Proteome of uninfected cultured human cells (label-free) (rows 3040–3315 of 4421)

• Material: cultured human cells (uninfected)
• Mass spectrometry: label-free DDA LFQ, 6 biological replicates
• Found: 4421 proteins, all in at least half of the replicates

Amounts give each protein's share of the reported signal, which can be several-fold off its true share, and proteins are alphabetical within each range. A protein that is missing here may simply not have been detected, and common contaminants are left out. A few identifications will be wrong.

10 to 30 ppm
symbol	accession
ACTR10	Q9NZ32
ACTR1B	P42025
ADD3	Q9UEY8
ADO	Q96SZ5
AFG2A	Q8NB90
AGAP3	Q96P47
AGO2	Q9UKV8
AIDA	Q96BJ3
AP1G1	O43747
AQR	O60306
ARF4	P18085
ARFGAP3	Q9NP61
ARHGEF7	Q14155
ARRB2	P32121
ASDURF	L0R819
ASH2L	Q9UBL3
ATP6AP1	Q15904
ATP6V0D1	P61421
AURKA	O14965
BCKDK	O14874
BCL10	O95999
BCL2L12	Q9HB09
BLOC1S3	Q6QNY0
BNIP1	Q12981
BRAT1	Q6PJG6
BRD1	O95696
BRD3	Q15059
BUB1B	O60566
C19orf25	Q9UFG5
C5orf24	Q7Z6I8
CA8	P35219
CAB39	Q9Y376
CCDC117	Q8IWD4
CCDC8	Q9H0W5
CCNT1	O60563
CDC7	O00311
CDCA5	Q96FF9
CDK5RAP1	Q96SZ6
CDK9	P50750
CDKN2AIP	Q9NXV6
CEP41	Q9BYV8
CEP85	Q6P2H3
CERS2	Q96G23
CHMP6	Q96FZ7
COQ6	Q9Y2Z9
COX17	Q14061
CRYZL1	O95825
CTSL	P07711
CYFIP2	Q96F07
DBR1	Q9UK59
DDX49	Q9Y6V7
DDX55	Q8NHQ9
DEGS1	O15121
DGCR8	Q8WYQ5
DHX34	Q14147
DNPEP	Q9ULA0
DPH2	Q9BQC3
DSN1	Q9H410
DUSP11	O75319
DUSP9	Q99956
EAPP	Q56P03
EIF2B5	Q13144
ELP1	O95163
EMC4	Q5J8M3
EP300	Q09472
ERI1	Q8IV48
ERLIN1	O75477
EXD2	Q9NVH0
EXOC1	Q9NV70
EXOC7	Q9UPT5
EXOC8	Q8IYI6
FKBP15	Q5T1M5
FLNC	Q14315
FNBP4	Q8N3X1
FTO	Q9C0B1
FYTTD1	Q96QD9
GABARAP/GABARAPL1	O95166
GABPA	Q06546
GAMT	Q14353
GCLM	P48507
GGH	Q92820
GLDC	P23378
GLMN	Q92990
GLOD4	Q9HC38
GLTP	Q9NZD2
GNAI2	P04899
GNG10	P50151
GNL1	P36915
GPN1	Q9HCN4
GTF3C2	Q8WUA4
HACD2	Q6Y1H2
HAUS1	Q96CS2
HIP1R	O75146
HMMR	O75330
HSBP1	O75506
IKBKG	Q9Y6K9
INTS12	Q96CB8
IST1	P53990
KIF21A	Q7Z4S6
KIF3B	O15066
KIF7	Q2M1P5
KIN	O60870
KLC4	Q9NSK0
KMT2A	Q03164
LEMD2	Q8NC56
LSM5	Q9Y4Y9
LYPLAL1	Q5VWZ2
LYRM2	Q9NU23
M6PR	P20645
MAGT1	Q9H0U3
MAP2K4	P45985
MAP4K5	Q9Y4K4
MAPK14	Q16539
MCCC1	Q96RQ3
MEA1	Q16626
MEAF6	Q9HAF1
MECR	Q9BV79
MED18	Q9BUE0
MED29	Q9NX70
METTL15	A6NJ78
METTL16	Q86W50
MICALL1	Q8N3F8
MID1IP1	Q9NPA3
MIS18A	Q9NYP9
MLEC	Q14165
MMUT	P22033
MPHOSPH8	Q99549
MRPL54	Q6P161
MT-ATP8	P03928
MT-CO2	P00403
MTMR1	Q13613
MXRA7	K7EQX8
MYO1D	O94832
NABP2	Q9BQ15
NDFIP2	Q9NV92
NDUFA11	Q86Y39
NELFB	Q8WX92
NFATC2IP	Q8NCF5
NFU1	Q9UMS0
NFX1	Q12986
NFYA	P23511
NFYC	Q13952
NIBAN2	Q96TA1
NIF3L1	Q9GZT8
NKTR	P30414
NME3	Q13232
NOA1	Q8NC60
NOPCHAP1	Q8N5I9
NRF1	Q16656
NRGN	Q92686
NT5C	Q8TCD5
NT5C3A	Q9H0P0
NUBP1	P53384
NUDT1	P36639
NUDT16	Q96DE0
NUP188	Q5SRE5
NUP85	Q9BW27
ODF2	Q5BJF6
OGFOD1	Q8N543
ORC6	Q9Y5N6
OTUD3	Q5T2D3
PACSIN3	Q9UKS6
PEX19/DCAF8	P40855
PI4K2A	Q9BTU6
PI4KB	Q9UBF8
PJA2	O43164
PLBD2	Q8NHP8
PMF1	Q6P1K2
POLR1B	Q9H9Y6
POLR2H	P52434
POLR2L	P62875
POLR3B	Q9NW08
POMP	Q9Y244
PPP6R3	Q5H9R7
PRCP	P42785
PRKAA1	Q13131
PRKAA2	P54646
PRKCA	P17252
PRKCD	Q05655
PSMG3	Q9BT73
PTP4A2	Q12974
PUM2	Q8TB72
PVR	P15151
QTRT2	Q9H974
RABL6	Q3YEC7
RANGRF	Q9HD47
RBBP5	Q15291
RBFOX2	O43251
RBM38/RBM24	Q9H0Z9
RBMS1	P29558
RDH11	Q8TC12
RNF126	Q9BV68
RNF181	Q9P0P0
ROMO1	P60602
RPAP2	Q8IXW5
RTN3	O95197
SAMD4B	Q5PRF9
SCAMP1	O15126
SCRN2	Q96FV2
SELENOH	Q8IZQ5
SENP3	Q9H4L4
SEPHS2	Q99611
SERF2	P84101
SETD2	Q9BYW2
SETD7	Q8WTS6
SETDB1	Q15047
SGTB	Q96EQ0
SH3PXD2B	A1X283
SIRT1	Q96EB6
SLBP	Q14493
SLC25A4	P12235
SLC38A2	Q96QD8
SMARCA1	P28370
SMARCAD1	Q9H4L7
SMG8	Q8ND04
SNIP1	Q8TAD8
SNRNP27	Q8WVK2
SNX17	Q15036
SNX9	Q9Y5X1
SP1	P08047
SPAG5	Q96R06
SPAST	Q9UBP0
SPCS3	P61009
SPECC1L	Q69YQ0
SPR	P35270
SRCAP	Q6ZRS2
SS18	Q15532
SSR3	Q9UNL2
STAMBP	O95630
STARD7	Q9NQZ5
STIM1	Q13586
STXBP1	P61764
SYNGR2	O43760
TAF9B	Q9HBM6
TAMM41	Q96BW9
TBC1D13	Q9NVG8
TBCD	Q9BTW9
TFB1M	Q8WVM0
THAP11	Q96EK4
TIMM10B	Q9Y5J6
TIMM17A	Q99595
TIPIN	Q9BVW5
TM9SF2	Q99805
TMEM205	Q6UW68
TMEM209	Q96SK2
TMEM256	Q8N2U0
TOPBP1	Q92547
TP53RK	Q96S44
TRAPPC3	O43617
TRMT2A	Q8IZ69
TTK	P33981
TUBB3	Q13509
UBE2Q1	Q7Z7E8
UBFD1	O14562
UIMC1	Q96RL1
URI1	O94763
USP16	Q9Y5T5
USP48	Q86UV5
UTP23	Q9BRU9
VAMP7	P51809
VPS13C	Q709C8
VPS28	Q9UK41
VPS33B	Q9H267
VTI1B	Q9UEU0
WASF2	Q9Y6W5
XPA	P23025
XRCC4	Q13426
YEATS4	O95619
ZC3H7A	Q8IWR0
ZCCHC3	Q9NUD5
ZFYVE16	Q7Z3T8
ZNF622	Q969S3
ZNF703	Q9H7S9
ZNG1A/ZNG1B/ZNG1E/…	Q9BRT8
ZNHIT6	Q9NWK9
ZWINT	O95229